Title: Ebpl (Emopamil-binding protein-like), Mus musculus [Q9D0P0]

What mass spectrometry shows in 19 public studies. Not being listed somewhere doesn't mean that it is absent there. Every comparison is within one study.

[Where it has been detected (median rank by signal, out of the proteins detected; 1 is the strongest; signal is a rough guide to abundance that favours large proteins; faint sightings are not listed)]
• late 2-cell embryo — no. 550 of 5200 (2 studies, 450 to 650)
• MII oocytes — no. 550 of 4200 (2 studies, 490 to 620)
• late 1-cell embryo — no. 660 of 5200 (2 studies)
• retina — no. 1800 of 7300 (3 studies, 680 to 2800)
• metaphase II oocytes — no. 960 of 1600 (1 study)
• hepatocytes — no. 2900 of 7100 (2 studies, 2400 to 3500)
• dorsal root ganglion — no. 3900 of 7600 (2 studies, 2800 to 5000)
• embryonic fibroblasts — no. 4200 of 6700 (1 study)
• IMG microglial cells — no. 5100 of 7300 (1 study)

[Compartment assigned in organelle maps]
• endoplasmic reticulum and golgi apparatus — E14TG2a cells

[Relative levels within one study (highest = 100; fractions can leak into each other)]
• liver 100, brain 12, kidney 6
• 4-cell embryo 100, MII oocytes 67, late 2-cell embryo 53, late 1-cell embryo 46, down to blastocyst 4

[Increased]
• ultrapure mitochondria isolated from liver of adult male C57BL/6N mice on a chow diet; IMT vs vehicle, both on a chow diet: 2.4-fold (n=3)

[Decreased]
• CD8+ T cells from wild-type mice; CD3/CD28 stimulation for 48 h vs not stimulated, Foxk1 knockout: 6.2-fold (n=4)
• liver of mice; HPRT1 DsiRNA lipid nanoparticles vs no lipid nanoparticles, wild type: 5.9-fold (n=3)
• liver of male C57BL/6J mice; cold (5 °C) vs thermoneutral (30 °C), 3 weeks: 2.2-fold (n=8)

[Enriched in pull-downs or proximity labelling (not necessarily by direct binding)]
• primary hippocampal neurons from wild-type neonatal mice cultured to DIV12, biotinylated by antibody-guided proximity labeling; anti-IgLON5 antibody-induced IgLON5 cluster proximity labeling vs control IgG labeling: 2.7-fold (n=4)

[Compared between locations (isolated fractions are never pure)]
• Mus musculus; liver vs brain: 8.3-fold higher (n=2)